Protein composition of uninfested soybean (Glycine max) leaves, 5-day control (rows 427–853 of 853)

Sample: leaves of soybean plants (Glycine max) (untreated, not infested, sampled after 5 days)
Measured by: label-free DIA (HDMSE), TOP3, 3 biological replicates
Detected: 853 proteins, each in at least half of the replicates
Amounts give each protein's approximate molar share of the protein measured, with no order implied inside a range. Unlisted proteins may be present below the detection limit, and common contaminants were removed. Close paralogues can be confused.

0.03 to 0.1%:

| symbol | accession | protein name |
| --- | --- | --- |
| ADF1 | C6SVF1 | Actin depolymerizing factor 1 |
| AKR1 | C6TBN2 | Probable aldo-keto reductase 1 |
| ALDH11A3 | I1MWZ7 | Aldedh domain-containing protein |
| ALDH2B4 | I1KCH8 | Aldedh domain-containing protein |
| AOC6 | F6KBT6 | Allene-oxide cyclase |
| FBP | Q42796 | Fructose-1,6-bisphosphatase, chloroplastic |
| GF14C | Q96452 | 14-3-3-like protein C |
| GLYI-7 | I1KNE0 | Glyoxalase I |
| GLYMA_01G047000 | I1J5Q7 | 60S ribosomal protein L34 |
| GLYMA_02G120900 | I1JEI0 | UDP-arabinopyranose mutase |
| GLYMA_04G221300 | I1JYA9 | Superoxide dismutase |
| GLYMA_04G247700 | A0A0R0KHB4 | Delta-aminolevulinic acid dehydratase |
| GLYMA_05G033500 | I1JZW5 | Aldedh domain-containing protein |
| GLYMA_05G207100 | I1K6J8 | Glutathione peroxidase |
| GLYMA_05G213800 | A0A0R0K416 | V-type proton ATPase subunit E |
| GLYMA_05G214000 | A0A0R0K737 | 6-phosphogluconate dehydrogenase, decarboxylating |
| GLYMA_06G005100 | A0A0R0JF58 | Peptidyl-prolyl cis-trans isomerase |
| GLYMA_06G094400 | A0A0R0JEI9 | 14_3_3 domain-containing protein |
| GLYMA_06G215100 | A0A0R0JK73 | Thioredoxin domain-containing protein |
| GLYMA_07G040100 | I1KHC9 | Subtilisin-like protease SBT1.4 |
| GLYMA_07G059800 | I1KHZ3 | Glyoxylate/succinic semialdehyde reductase 1 |
| GLYMA_07G180100 | I1KL36 | acetyl-CoA C-acyltransferase |
| GLYMA_07G211100 | I1KLY3 | Abhydrolase_3 domain-containing protein |
| GLYMA_08G124900 | I1KSN5 | PDZ domain-containing protein |
| GLYMA_08G189400 | I1KUQ2 | Lipoxygenase |
| GLYMA_09G139200 | I1L378 | Remorin N-terminal domain-containing protein |
| GLYMA_11G105900 | A0A0R0HF66 | CSD domain-containing protein |
| GLYMA_11G150300 | A0A0R0HTQ0 | Dirigent protein |
| GLYMA_12G064000 | I1LQR4 | Uncharacterized protein |
| GLYMA_12G161000 | A0A0R0H5R3 | Gp_dh_C domain-containing protein |
| GLYMA_13G073200 | I1LWB8 | EF1_GNE domain-containing protein |
| GLYMA_13G183200 | A0A0R0GYN5 | Tyrosinase_Cu-bd domain-containing protein |
| GLYMA_14G003200 | I1M654 | Coproporphyrinogen oxidase |
| GLYMA_14G035700 | I1M755 | Peptidyl-prolyl cis-trans isomerase |
| GLYMA_15G008800 | I1MCG6 | Embryo-specific protein 3 |
| GLYMA_15G271200 | A0A0R4J5H0 | Small ribosomal subunit protein cS22 |
| GLYMA_16G082100 | K7MFW5 | Aldo-keto reductase 1 |
| GLYMA_17G091000 | I1MTI7 | Aldedh domain-containing protein |
| GLYMA_18G041100 | A0A0R0EVJ4 | Glutamine synthetase |
| GLYMA_18G057900 | K7MQ62 | NAD-dependent epimerase/dehydratase domain-containing protein |
| GLYMA_18G251300 | A0A0R4J5Y4 | Uncharacterized protein |
| GLYMA_19G102700 | I1N811 | Germin-like protein |
| GLYMA_20G104000 | I1NF61 | Thioredoxin domain-containing protein |
| GSTU3 | Q9FQF3 | Glutathione S-transferase GST 5 |
| GSTU37 | C6TAT2 | Tau class glutathione S-transferase |
| HSP70 | P26413 | Heat shock 70 kDa protein |
| IDH1 | Q06197 | Isocitrate dehydrogenase [NADP] |
| LOC100170756 | I1N628 | Uncharacterized protein |
| LOC100305775 | I1MX61 | Glutathione peroxidase |
| LOC100305976 | A0A0R0I8C1 | phosphoglycolate phosphatase |
| LOC100306295 | I1KP94 | Glutathione peroxidase |
| LOC100499624 | A0A0R0GGF0 | Citrate synthase |
| LOC100499700 | C6SVM4 | Remorin |
| LOC100499708 | C6SVR0 | Plastocyanin |
| LOC100500022 | A0A0R0ISR2 | Ribosomal_L6e_N domain-containing protein |
| LOC100500060 | I1N3X5 | Glutaredoxin domain-containing protein |
| LOC100527770 | C6T5C9 | Stress-response A/B barrel domain-containing protein |
| LOC100777306 | A0A0R0G869 | Pyruvate dehydrogenase E1 component subunit beta |
| LOC100777482 | C6TGA6 | 60S acidic ribosomal protein P0 |
| LOC100778498 | I1JXI9 | Proteasome subunit beta |
| LOC100778773 | A0A0R4J2L6 | M16C_associated domain-containing protein |
| LOC100779764 | I1LZ03 | Ribos_L4_asso_C domain-containing protein |
| LOC100779843 | I1L4U2 | Serine hydroxymethyltransferase |
| LOC100779947 | I1LXY1 | 5-methyltetrahydropteroyltriglutamate--homocysteine S-methyltransferase |
| LOC100780377 | I1L4U3 | Peptidase_M3 domain-containing protein |
| LOC100780391 | C6T7F3 | Adenosine kinase |
| LOC100781928 | K7M3M7 | Glyoxylate/succinic semialdehyde reductase 2, chloroplastic |
| LOC100782001 | C6TNV4 | Succinate--CoA ligase |
| LOC100782688 | I1KVC1 | Aconitase_C domain-containing protein |
| LOC100783173 | I1JZP0 | Malate dehydrogenase |
| LOC100783766 | I1MNX4 | Glutathione reductase |
| LOC100784561 | I1JW44 | Peptidase A1 domain-containing protein |
| LOC100784882 | A0A0R0FDT6 | UDP-arabinopyranose mutase |
| LOC100785490 | A5JVZ7 | Superoxide dismutase |
| LOC100786828 | I1L8R2 | Ribos_L4_asso_C domain-containing protein |
| LOC100786939 | I1KS65 | Adenosylhomocysteinase |
| LOC100787580 | I1LRU3 | Beta-amylase |
| LOC100787994 | I1MHR0 | S-adenosylmethionine synthase |
| LOC100789879 | A0A0R0H535 | Acetohydroxy-acid reductoisomerase |
| LOC100790090 | A0A0R4J3G4 | RNA helicase |
| LOC100790249 | I1LU40 | DLH domain-containing protein |
| LOC100790623 | K7M322 | Aldo_ket_red domain-containing protein |
| LOC100790762 | I1LNP4 | PKS_ER domain-containing protein |
| LOC100790839 | I1MDV8 | (3R)-hydroxymyristoyl-[acyl-carrier-protein] dehydratase |
| LOC100790990 | I1MJN7 | ATP synthase subunit O, mitochondrial |
| LOC100793015 | K7KH61 | CAAD domain-containing protein |
| LOC100794066 | I1LM73 | UTP--glucose-1-phosphate uridylyltransferase |
| LOC100794313 | I1M005 | Formate dehydrogenase, mitochondrial |
| LOC100794772 | A0A0R0KNW9 | Epimerase domain-containing protein |
| LOC100795673 | I1JTW7 | Glycine cleavage system P protein |
| LOC100796103 | I1KWM7 | 6-phosphogluconate dehydrogenase, decarboxylating |
| LOC100796147 | C6TGU2 | Proteasome subunit alpha type |
| LOC100796207 | I1ND63 | LRRNT_2 domain-containing protein |
| LOC100798459 | C6TK33 | Triosephosphate isomerase, chloroplastic |
| LOC100799358 | C6T7V6 | Triosephosphate isomerase, chloroplastic |
| LOC100799564 | I1K1Q3 | FeThRed_A domain-containing protein |
| LOC100799921 | I1LUL9 | Ketol-acid reductoisomerase |
| LOC100800550 | I1L173 | AAA domain-containing protein |
| LOC100800753 | C6TEE8 | Uroporphyrinogen decarboxylase |
| LOC100801361 | I1K4M1 | Aminotran_1_2 domain-containing protein |
| LOC100802459 | I1KH70 | Lipoxygenase |
| LOC100802730 | I1LDX0 | Phosphoglucomutase (alpha-D-glucose-1,6-bisphosphate-dependent) |
| LOC100803327 | I1KB15 | Ribosom_S30AE_C domain-containing protein |
| LOC100803649 | I1LTT8 | Aldo_ket_red domain-containing protein |
| LOC100803742 | I1J4S3 | PAP_fibrillin domain-containing protein |
| LOC100804126 | A0A0R0I1Y7 | Peroxidase |
| LOC100805754 | I1LLR5 | Gamma-interferon-inducible lysosomal thiol reductase |
| LOC100805878 | A0A0R0LBB3 | DUF1995 domain-containing protein |
| LOC100805957 | I1JVU2 | 60S ribosomal protein L13 |
| LOC100806500 | C6TKQ3 | Aldo_ket_red domain-containing protein |
| LOC100807194 | A0A0R0EJP3 | acetyl-CoA C-acyltransferase |
| LOC100807408 | I1K7F0 | AAA domain-containing protein |
| LOC100807451 | A0A0R4J5J8 | D-fructose-1,6-bisphosphate 1-phosphohydrolase |
| LOC100808248 | I1NFX6 | SASA domain-containing protein |
| LOC100811326 | I1LZ93 | Isocitrate dehydrogenase |
| LOC100811552 | I1KZ13 | mitochondrial processing peptidase |
| LOC100811753 | C6TA28 | Nucleoside diphosphate kinase |
| LOC100812280 | I1J836 | ATP-dependent Clp protease proteolytic subunit |
| LOC100812294 | K7LDM2 | Glutamine cyclotransferase |
| LOC100812478 | A0A0R4J2Q9 | Peroxidase |
| LOC100813273 | I1NGI9 | 40S ribosomal protein S3a |
| LOC100813414 | I1JRU5 | Uncharacterized protein |
| LOC100814084 | I1L564 | ATP-dependent Clp protease proteolytic subunit |
| LOC100814141 | I1NAA5 | Cell division cycle protein 48 homolog |
| LOC100814531 | I1K0B0 | Purple acid phosphatase |
| LOC100814972 | I1MUN1 | ATP:AMP phosphotransferase |
| LOC100816855 | I1M786 | EF1_GNE domain-containing protein |
| LOC100817823 | I1JB81 | Aldo_ket_red domain-containing protein |
| LOC100818028 | A0A0R4J2U8 | Transketolase |
| LOC100819937 | I1MVN5 | Peroxidase |
| LOC100820574 | A0A0R0JT01 | phosphoenolpyruvate carboxylase |
| LOC106794127 | I1KPH7 | V-type proton ATPase subunit E |
| LOC547694 | I1KUQ0 | Lipoxygenase |
| MIPS4 | Q2MJR3 | Inositol-3-phosphate synthase |
| OAS-TL1 | C6TMX6 | Cysteine synthase |
| PIP2-3 | A0A0R0HUK1 | Uncharacterized protein |
| Q39839 | Q39839 | Nucleoside diphosphate kinase 1 |
| RBCS2 | P12468 | Ribulose bisphosphate carboxylase small subunit, chloroplastic 2 |
| rpl2-A | P18663 | Large ribosomal subunit protein uL2cz |
| TCTP | Q944T2 | Translationally-controlled tumor protein homolog |
| TUBB2 | P12460 | Tubulin beta-2 chain |

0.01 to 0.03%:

| gene | protein id | protein |
| --- | --- | --- |
| AIR12 | C5HU39 | AIR12 |
| CAB2 | P09755 | Chlorophyll a-b binding protein 2, chloroplastic |
| CAM-2 | P62163 | Calmodulin-2 |
| CAS | I1MTC2 | Rhodanese domain-containing protein |
| CDC48 | P54774 | Cell division cycle protein 48 homolog |
| CYN | I1L7G1 | Cyanate hydratase |
| CYP14 | C6TJK9 | Peptidyl-prolyl cis-trans isomerase |
| CYP24 | C6SV97 | Peptidyl-prolyl cis-trans isomerase |
| FTRC | O49856 | Ferredoxin-thioredoxin reductase catalytic chain, chloroplastic |
| GF14A | Q96450 | 14-3-3-like protein A |
| GF14B | Q96451 | 14-3-3-like protein B |
| GF14D | Q96453 | 14-3-3-like protein D |
| GIP1 | I1JNS6 | Probable aspartic proteinase GIP1 |
| GLYMA_01G231900 | K7K5E9 | Rieske domain-containing protein |
| GLYMA_02G289400 | I1JJ73 | Lipocln_cytosolic_FA-bd_dom domain-containing protein |
| GLYMA_02G302500 | I1JJL6 | HATPase_c domain-containing protein |
| GLYMA_03G050100 | I1JL80 | Ferritin |
| GLYMA_03G123100 | I1JN14 | PsbP domain-containing protein |
| GLYMA_03G150600 | I1JNR3 | Elongation factor Tu |
| GLYMA_03G219500 | I1JQS1 | Peptidase_S9 domain-containing protein |
| GLYMA_03G222100 | A0A0R4J2Y8 | Uncharacterized protein |
| GLYMA_03G242900 | I1JRI7 | Superoxide dismutase |
| GLYMA_04G105500 | A0A0R0KHI0 | Lipoxygenase domain-containing protein |
| GLYMA_04G228400 | I1JYI1 | Ribosom_S30AE_C domain-containing protein |
| GLYMA_06G275700 | A0A0R0JTF7 | Aspartate aminotransferase |
| GLYMA_07G014600 | I1KGH7 | Acid phosphatase |
| GLYMA_07G049000 | I1KHN6 | CAAD domain-containing protein |
| GLYMA_07G050300 | I1KHQ2 | Aspergillus nuclease S(1) |
| GLYMA_07G208700 | I1KLW3 | CCG-binding protein 1 |
| GLYMA_07G214700 | I1KM16 | caffeoyl-CoA O-methyltransferase |
| GLYMA_08G097300 | I1KRV0 | (S)-2-hydroxy-acid oxidase |
| GLYMA_08G115800 | A0A0R4J3S4 | 14_3_3 domain-containing protein |
| GLYMA_08G154300 | I1KTL9 | PsbP domain-containing protein |
| GLYMA_08G189600 | K7L7J7 | Lipoxygenase |
| GLYMA_08G219200 | I1KVM9 | DUF1995 domain-containing protein |
| GLYMA_09G010000 | A0A0R0I1W6 | Fumarylacetoacetase |
| GLYMA_09G038200 | I1L0T1 | small monomeric GTPase |
| GLYMA_09G227800 | K7LFH9 | Uncharacterized protein |
| GLYMA_10G067500 | A0A0R0I177 | Pyr_redox_2 domain-containing protein |
| GLYMA_11G021700 | I1LGD7 | S10_plectin domain-containing protein |
| GLYMA_11G095100 | I1LIL5 | (1->3)-beta-glucan endohydrolase |
| GLYMA_11G100800 | A0A368ULI9 | Photosystem II stability/assembly factor |
| GLYMA_11G122700 | I1LJJ4 | Uncharacterized protein |
| GLYMA_11G124800 | I1LJL7 | Membrane-associated 30 kDa protein, chloroplastic |
| GLYMA_12G021100 | K7LSL2 | Hydroxymethylbilane synthase |
| GLYMA_13G106200 | A0A0R4J4Z2 | RNA helicase |
| GLYMA_13G109700 | I1LY51 | Oxidored_FMN domain-containing protein |
| GLYMA_13G357300 | A0A0R0GYG1 | Photosystem I reaction center subunit VI |
| GLYMA_14G023600 | I1M6R4 | Uncharacterized protein |
| GLYMA_14G038300 | A0A0R0G8Z2 | Cysteine proteinase inhibitor |
| GLYMA_14G038500 | K7M4T1 | Cysteine proteinase inhibitor |
| GLYMA_14G085800 | I1M8Q5 | Cysteine proteinase |
| GLYMA_15G012500 | I1MCK5 | Phosphoribulokinase/uridine kinase domain-containing protein |
| GLYMA_15G088000 | A0A0R0FY49 | Heat shock 70 kDa protein |
| GLYMA_15G121300 | A0A0R0G8D0 | Phosphoglycolate phosphatase |
| GLYMA_15G148900 | I1MGM0 | TCTP domain-containing protein |
| GLYMA_15G169100 | I1MH66 | Xyloglucan endotransglucosylase/hydrolase |
| GLYMA_15G177800 | I1MHG1 | Cysteine proteinase |
| GLYMA_16G098100 | K7MGH8 | CYTOSOL_AP domain-containing protein |
| GLYMA_17G039100 | I1MRW8 | S-adenosylmethionine synthase |
| GLYMA_17G061300 | A0A368UGP5 | Glucose-6-phosphate 1-epimerase |
| GLYMA_18G157300 | A0A0R0F0G7 | 40S ribosomal protein S8 |
| GLYMA_U025400 | A0A0R0EFU3 | Epimerase domain-containing protein |
| GSTF5 | C6SVD7 | Glutathione transferase |
| IFR2 | Q9SDZ0 | Isoflavone reductase homolog 2 |
| Le4 | D7F7K7 | Lectin |
| LOC100306026 | C6SXN0 | Uncharacterized protein |
| LOC100306258 | I1LHV0 | Inorganic diphosphatase |
| LOC100306679 | I1KUL3 | PAP_fibrillin domain-containing protein |
| LOC100306699 | C6T0H9 | 60S ribosomal protein L23 |
| LOC100306707 | I1LV61 | UBC core domain-containing protein |
| LOC100499625 | I1J8H1 | Aconitate hydratase |
| LOC100499632 | I1JWR4 | Eukaryotic translation initiation factor 5A |
| LOC100499665 | A0A0R0KP25 | 40S ribosomal protein S14 |
| LOC100499717 | C6SVT2 | Profilin |
| LOC100499779 | C6SWF6 | Embryo-specific protein ATS3B |
| LOC100499879 | I1K7N6 | Thioredoxin domain-containing protein |
| LOC100499895 | C6SXW7 | Developmentally-regulated plasma membrane polypeptide |
| LOC100500055 | I1JNI8 | Rhodanese domain-containing protein |
| LOC100500096 | C6T073 | Glutaredoxin-dependent peroxiredoxin |
| LOC100500267 | C6T172 | Thioredoxin-like_fold domain-containing protein |
| LOC100500578 | K7KQJ6 | NADH:ubiquinone oxidoreductase intermediate-associated protein 30 domain-containing protein |
| LOC100527191 | I1MBN4 | CBS domain-containing protein |
| LOC100527375 | C6T453 | CBS domain-containing protein |
| LOC100775292 | I1LPC9 | (1->3)-beta-glucan endohydrolase |
| LOC100776327 | I1LAZ4 | Aspartic proteinase |
| LOC100776541 | I1JWK3 | 5-methyltetrahydropteroyltriglutamate--homocysteine S-methyltransferase |
| LOC100777627 | A0A0R0JMM2 | EF1_GNE domain-containing protein |
| LOC100778286 | I1JQ15 | Uncharacterized protein |
| LOC100779837 | I1L2M3 | PAP_fibrillin domain-containing protein |
| LOC100780001 | I1MDP4 | PAP_fibrillin domain-containing protein |
| LOC100780029 | I1MV74 | ATP-dependent Clp protease proteolytic subunit |
| LOC100781246 | I1MMH6 | Pectin acetylesterase |
| LOC100781465 | I1L904 | Iso_dh domain-containing protein |
| LOC100782924 | I1MYI8 | Glyceraldehyde-3-phosphate dehydrogenase |
| LOC100783078 | I1L6A2 | Isopentenyl-diphosphate Delta-isomerase |
| LOC100784112 | I1MM08 | Malic enzyme |
| LOC100784731 | I1NA10 | Diaminopimelate epimerase |
| LOC100784845 | I1MTH5 | 1-deoxy-D-xylulose-5-phosphate reductoisomerase |
| LOC100785017 | I1J675 | HATPase_c domain-containing protein |
| LOC100785369 | I1JAI9 | Rubredoxin-like domain-containing protein |
| LOC100785447 | A0A0R0KIX6 | PsbP domain-containing protein |
| LOC100785544 | I1KY80 | Uncharacterized protein |
| LOC100786735 | A0A0R4J5A7 | RNA helicase |
| LOC100786814 | I1LA40 | S-formylglutathione hydrolase |
| LOC100787167 | I1JHT1 | Glutamate decarboxylase |
| LOC100787662 | I1KXQ3 | Uncharacterized protein |
| LOC100788366 | A0A0R0G3E6 | non-specific serine/threonine protein kinase |
| LOC100788486 | I1NJ15 | AAA domain-containing protein |
| LOC100788618 | I1NAT5 | Peptidase A1 domain-containing protein |
| LOC100788630 | A0A0R0K666 | Peptidase A1 domain-containing protein |
| LOC100788687 | I1KAB7 | Protein disulfide-isomerase |
| LOC100788953 | I1LE84 | Thiamine thiazole synthase, chloroplastic |
| LOC100788988 | I1NBK8 | Pept_C1 domain-containing protein |
| LOC100790280 | C6TIJ0 | RRM domain-containing protein |
| LOC100791503 | I1MC68 | Cysteine proteinase |
| LOC100792523 | I1K335 | NAD(P)-bd_dom domain-containing protein |
| LOC100793551 | A0A0R4J321 | Proteasome subunit beta |
| LOC100794560 | I1JFA3 | Ribosome-recycling factor, chloroplastic |
| LOC100794780 | I1LKU1 | CCT-beta |
| LOC100795228 | I1KP32 | Clp R domain-containing protein |
| LOC100796140 | C6TFJ4 | Outer envelope pore protein 16, chloroplastic |
| LOC100796475 | I1L3Z2 | Glutamate decarboxylase |
| LOC100796543 | K7LP96 | RRM domain-containing protein |
| LOC100796877 | I1LEP0 | FAD-binding FR-type domain-containing protein |
| LOC100798132 | I1N5S4 | Photosystem I assembly factor PSA3, chloroplastic |
| LOC100798307 | I1JPC5 | Uncharacterized protein |
| LOC100798544 | I1M2J1 | Inorganic diphosphatase |
| LOC100799250 | I1KFF9 | DLH domain-containing protein |
| LOC100799703 | K7KGX2 | Aldo_ket_red domain-containing protein |
| LOC100800029 | I1KZW8 | PAP_fibrillin domain-containing protein |
| LOC100800733 | I1JEV6 | Abhydrolase_3 domain-containing protein |
| LOC100801521 | I1JYP1 | Thylakoid lumenal 17.4 kDa protein, chloroplastic |
| LOC100801564 | I1K9G4 | Malic enzyme |
| LOC100802449 | I1LWI5 | Uncharacterized protein |
| LOC100802667 | A0A0R0IQB1 | 60S ribosomal protein L32-1 |
| LOC100802847 | I1MKN2 | Glyoxylate/succinic semialdehyde reductase 1 |
| LOC100802919 | A0A0R0HTA2 | Uncharacterized protein |
| LOC100803945 | I1JC28 | Carbonic anhydrase |
| LOC100804739 | C6ZS03 | Leucine rich repeat protein |
| LOC100804815 | I1L5K6 | Carboxypeptidase |
| LOC100805016 | C6TGZ7 | Uncharacterized protein |
| LOC100805465 | I1M608 | ATPase_AAA_core domain-containing protein |
| LOC100805519 | I1JAS0 | 40S ribosomal protein S3a |
| LOC100806292 | K7KHJ7 | RRM domain-containing protein |
| LOC100806845 | I1K180 | Rhodanese domain-containing protein |
| LOC100807796 | I1KQU2 | Aminotran_1_2 domain-containing protein |
| LOC100807833 | I1MW49 | 5-methyltetrahydropteroyltriglutamate--homocysteine S-methyltransferase |
| LOC100807864 | A0A0R0KSL9 | Pyruvate kinase |
| LOC100809120 | K7MUK5 | 3-deoxy-8-phosphooctulonate synthase |
| LOC100809646 | I1N1N3 | Phosphopyruvate hydratase |
| LOC100809668 | C6TIQ5 | PKS_ER domain-containing protein |
| LOC100809809 | A0A0R0F5Q2 | 3-oxoacyl-[acyl-carrier-protein] reductase |
| LOC100810796 | I1KHX0 | Rhodanese domain-containing protein |
| LOC100810816 | I1KXG0 | PKS_ER domain-containing protein |
| LOC100811955 | I1LI48 | Aconitate hydratase |
| LOC100812790 | I1MFN0 | Fumarylacetoacetase |
| LOC100812934 | C6TEA3 | RRM domain-containing protein |
| LOC100813501 | A0A0R4J410 | Obg-like ATPase 1 |
| LOC100814078 | C6TGD9 | Malate dehydrogenase |
| LOC100814810 | A0A0R0L1Z4 | Fe2OG dioxygenase domain-containing protein |
| LOC100815007 | A0A0R0KV70 | Lipase_3 domain-containing protein |
| LOC100815181 | I1LIN0 | Uncharacterized protein |
| LOC100815475 | A0A0R0IR93 | NAD(P)-binding domain-containing protein |
| LOC100815477 | I1KUQ3 | Lipoxygenase |
| LOC100815867 | I1JG19 | PAP_fibrillin domain-containing protein |
| LOC100815943 | A0A0R0EC46 | D-fructose-1,6-bisphosphate 1-phosphohydrolase |
| LOC100816075 | I1N5E4 | Transaldolase |
| LOC100817154 | I1LMX6 | Uroporphyrinogen decarboxylase |
| LOC100817195 | I1K8F4 | CN hydrolase domain-containing protein |
| LOC100817263 | I1L4R3 | Dirigent protein |
| LOC100817424 | I1MKC8 | Starch synthase, chloroplastic/amyloplastic |
| LOC100817948 | I1KUR0 | RNA helicase |
| LOC100818219 | A0A0R0K5X0 | Malic enzyme |
| LOC100818830 | A0A0R0GB74 | ATP:AMP phosphotransferase |
| LOC100819254 | A0A0R0I0S2 | Thioredoxin domain-containing protein |
| LOC102670317 | I1JRM5 | Aldo_ket_red domain-containing protein |
| LOC106796332 | A0A0R4J5E9 | Peroxidase |
| LOC547523 | O81413 | Ferric leghemoglobin reductase-2 |
| LOC547631 | Q8W1A0 | Cysteine synthase |
| LOC547993 | I1NEU4 | Aspartic proteinase |
| PAP3 | I1MU36 | Purple acid phosphatase |
| Q948P5 | Q948P5 | Ferritin-4, chloroplastic |
| Q948P6 | Q948P6 | Ferritin-3, chloroplastic |
| RCA03 | A0A0R0KFL3 | ATPase_AAA_core domain-containing protein |
| rpl14 | Q2PMP9 | Large ribosomal subunit protein uL14c |
| SAC1 | P02581 | Actin-1 |
| SGF14O | I1LUM3 | 14_3_3 domain-containing protein |
| SIR | Q9AWB2 | Sulfite reductase [ferredoxin], chloroplastic |
| SOD1 | Q7M1R5 | Superoxide dismutase [Cu-Zn] |
| TUBB | P28551 | Tubulin beta chain |

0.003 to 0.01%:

| gene name | accession | description |
| --- | --- | --- |
| CYP9 | A0A0R0FPY7 | peptidylprolyl isomerase |
| fusA2 | I1K0K6 | Elongation factor G-2, chloroplastic |
| GLYMA_01G054000 | C6SVG2 | Eukaryotic translation initiation factor 5A |
| GLYMA_01G062400 | I1J635 | Amine oxidase |
| GLYMA_01G197700 | K7K4T0 | Malate dehydrogenase |
| GLYMA_02G160500 | A0A0R0L378 | HMA domain-containing protein |
| GLYMA_02G241100 | A0A0R0L0W8 | UTP--glucose-1-phosphate uridylyltransferase |
| GLYMA_02G303000 | I1JJM3 | Fructose-bisphosphate aldolase |
| GLYMA_03G092700 | I1JMB4 | Glyceraldehyde-3-phosphate dehydrogenase |
| GLYMA_07G006700 | K7KYV6 | Lipoxygenase |
| GLYMA_11G030100 | I1LGL7 | EF-hand domain-containing protein |
| GLYMA_11G031200 | I1LGN2 | Adenine phosphoribosyltransferase |
| GLYMA_12G079200 | K7LTM9 | Uncharacterized protein |
| GLYMA_13G216600 | A0A0R0GRW1 | Uncharacterized protein |
| GLYMA_13G253800 | A0A0R0GU41 | Peptide-methionine (R)-S-oxide reductase |
| GLYMA_14G173500 | A0A0R0GP54 | Lipoxygenase domain-containing protein |
| GLYMA_15G105600 | A0A0R4J5B9 | Glutaredoxin-dependent peroxiredoxin |
| GLYMA_15G136800 | A0A0R0G0I7 | Small ribosomal subunit protein bS1c |
| GLYMA_16G082600 | K7MFX1 | Lipoxygenase |
| GLYMA_16G218500 | I1MQM4 | Glutamate decarboxylase |
| GLYMA_19G177200 | A0A0R0ENV4 | glutathione transferase |
| GLYMA_19G242300 | I1NC67 | Cysteine synthase |
| GmSGT3 | D4Q9Z5 | Soyasaponin III rhamnosyltransferase |
| GSTL2 | A0A0R0I0I4 | GST N-terminal domain-containing protein |
| HSP26-A | P32110 | Probable glutathione S-transferase |
| LOC100306451 | C6SZG2 | AAI domain-containing protein |
| LOC100499729 | I1JY50 | Photosystem I reaction center subunit N, chloroplastic |
| LOC100500478 | I1K081 | Nucleoside diphosphate kinase |
| LOC100527532 | I1JPX8 | Fructose-bisphosphate aldolase |
| LOC100527652 | I1MWP7 | Cytochrome b-c1 complex subunit 7 |
| LOC100778506 | I1LRQ4 | Aconitate hydratase |
| LOC100778809 | I1LB04 | S-adenosylmethionine synthase |
| LOC100780531 | I1MNV2 | Tubulin alpha chain |
| LOC100780673 | I1M4U0 | Uncharacterized protein |
| LOC100782977 | K7KQ66 | (S)-2-hydroxy-acid oxidase |
| LOC100783188 | I1LXZ7 | Malate dehydrogenase |
| LOC100786021 | I1KC82 | CBBY-like protein |
| LOC100787210 | I1LN30 | Adenosylhomocysteinase |
| LOC100787866 | I1L6T4 | FAS1 domain-containing protein |
| LOC100788844 | I1K0L5 | Beta-fructofuranosidase |
| LOC100790187 | I1JJP2 | Glucose-1-phosphate adenylyltransferase |
| LOC100790356 | I1JGR5 | Heat shock 70 kDa protein |
| LOC100790481 | A0A0R0FPZ2 | Proteasome subunit alpha type |
| LOC100791036 | C6TFW4 | Bet_v_1 domain-containing protein |
| LOC100791274 | I1N5R5 | PKS_ER domain-containing protein |
| LOC100791696 | I1MBS2 | Glutamate decarboxylase |
| LOC100792657 | A0A0R0KKR3 | Aldo_ket_red domain-containing protein |
| LOC100793264 | K7KYB2 | Aconitate hydratase |
| LOC100794604 | I1LMQ5 | Chlorophyll a-b binding protein, chloroplastic |
| LOC100798965 | K7MJ53 | Cyanobacteria-specific protein |
| LOC100799162 | I1N362 | Peroxidase |
| LOC100799747 | I1NHP8 | Pyruvate kinase |
| LOC100800451 | I1NGD1 | Lipoxygenase |
| LOC100801791 | I1J6Z7 | Aldo_ket_red domain-containing protein |
| LOC100805220 | I1LGM5 | Thylakoid lumenal protein TL20.3, chloroplastic |
| LOC100805334 | I1J4K5 | Uncharacterized protein |
| LOC100805720 | I1JJU3 | Transmembrane protein |
| LOC100806498 | K7N517 | Epimerase domain-containing protein |
| LOC100808412 | K7LQ97 | Carboxypeptidase |
| LOC100810088 | I1M443 | Aconitate hydratase |
| LOC100810468 | A0A0R4J5B5 | 3-isopropylmalate dehydrogenase |
| LOC100810498 | I1MSV9 | Glyco_transf_20 domain-containing protein |
| LOC100811247 | I1JE08 | caffeoyl-CoA O-methyltransferase |
| LOC100811802 | A0A0R0KSS1 | PKS_ER domain-containing protein |
| LOC100815070 | I1LZG1 | Fructose-bisphosphate aldolase |
| LOC100816053 | I1JE17 | Glycosyltransferase |
| LOC100816880 | I1KUQ6 | Lipoxygenase |
| LOC100817130 | K7MRU1 | Purple acid phosphatase |
| LOX1.1 | P08170 | Seed linoleate 13S-lipoxygenase-1 |
| LOX1.3 | P09186 | Seed linoleate 9S-lipoxygenase-3 |
| P37228 | P37228 | Malate dehydrogenase, glyoxysomal |
| SGF14n | K7LWG5 | 14_3_3 domain-containing protein |

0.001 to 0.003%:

| gene name | accession | name |
| --- | --- | --- |
| GLYMA_01G165700 | K7K480 | NAD_binding_1 domain-containing protein |
| GLYMA_03G248700 | A0A0R0KVU5 | Aldo_ket_red domain-containing protein |
| GLYMA_08G014200 | I1KPA1 | Tubulin beta chain |
| GLYMA_08G054000 | A0A0R0IHF9 | Tubulin beta chain |
| GLYMA_10G298200 | I1LFL7 | Peptidyl-prolyl cis-trans isomerase |
| GLYMA_13G275800 | A0A368UHF1 | Phytocyanin domain-containing protein |
| GLYMA_14G049500 | I1M7I2 | Fe2OG dioxygenase domain-containing protein |
| GLYMA_16G115200 | K7MGQ3 | Uncharacterized protein |
| GLYMA_18G290600 | A0A0R0FEK6 | Uncharacterized protein |
| LOC100305687 | I1KVK9 | 40S ribosomal protein S12 |
| LOC100780891 | K7K374 | Ribulose bisphosphate carboxylase/oxygenase activase AAA helical domain-containing protein |
| LOC100785811 | I1LH04 | Lipoyl-binding domain-containing protein |
| LOC100794248 | I1JPQ2 | S-adenosylmethionine synthase |
| LOC100797738 | A0A0R0FIA7 | eIF-5a domain-containing protein |
| LOC100800820 | I1K4L6 | Inositol-3-phosphate synthase |
| LOC100812952 | A0A0R4J574 | Serine hydroxymethyltransferase |
| LOC100818743 | I1LJL9 | Peptidylprolyl isomerase |
| Q39836 | Q39836 | Small ribosomal subunit protein RACK1 |
| SGF14e | E9KNA7 | SGF14e |

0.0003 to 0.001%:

| gene | accession | description |
| --- | --- | --- |
| GLYMA_05G141300 | K7KQ65 | (S)-2-hydroxy-acid oxidase |
| GLYMA_05G149400 | K7KQB7 | Chlorophyll a-b binding protein, chloroplastic |
| GLYMA_10G161700 | I1LBL0 | Aldo_ket_red domain-containing protein |
| LOC100814366 | I1K8C9 | Glycine cleavage system P protein |